Title: 5575813 Glutathione peroxidase, Aedes aegypti

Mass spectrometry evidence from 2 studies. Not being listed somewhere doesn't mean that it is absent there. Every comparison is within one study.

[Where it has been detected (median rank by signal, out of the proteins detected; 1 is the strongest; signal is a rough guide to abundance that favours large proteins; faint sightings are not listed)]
  Aag-2 cells: rank 88 of 1400 (1 study)
  Aag-2 cells (Aedes aegypti with Chikungunya virus): rank 140 of 1300 (1 study)
  testis (Aedes aegypti with Wolbachia pipientis): rank 440 of 2400 (1 study)

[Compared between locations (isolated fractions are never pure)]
  Aedes aegypti; early embryo vs testis: 4.4× lower (n=3)